# RPS17A Small ribosomal subunit protein eS17z in Arabidopsis thaliana

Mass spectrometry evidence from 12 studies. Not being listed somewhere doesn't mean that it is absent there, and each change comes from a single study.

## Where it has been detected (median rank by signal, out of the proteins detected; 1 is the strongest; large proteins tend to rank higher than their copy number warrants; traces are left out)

- root — #590 of 7100 (4 studies, 250 to 1100)
- rosette — #450 of 3800 (3 studies, 340 to 460)
- shoot — #900 of 6000 (3 studies, 480 to 1300)
- leaf epidermis (Arabidopsis thaliana with Fusarium graminearum) — #1300 of 3600 (1 study)
- leaf epidermis — #1600 of 3700 (1 study)
- whole plant — #6900 of 10000 (1 study)

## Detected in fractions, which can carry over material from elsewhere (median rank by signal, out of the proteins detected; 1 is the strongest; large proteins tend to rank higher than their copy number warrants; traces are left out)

- leaf, cell wall — #270 of 2300 (1 study)

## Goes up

- 48 h phosphate resupply vs continued phosphate starvation — shoots of Arabidopsis thaliana seedlings — 1.7-fold (n=4)

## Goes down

- 150 mM NaCl for 2 days vs untreated, in Col-0 — seedlings of Arabidopsis thaliana Col-0 — 2.5-fold (n=3)
- nitrogen starvation vs control with nitrogen — Arabidopsis thaliana Col-0 plants — 2-fold (n=4)
- nitrogen starvation vs control with nitrogen, in atg5 knockout — Arabidopsis thaliana plants — 2.4-fold (n=4)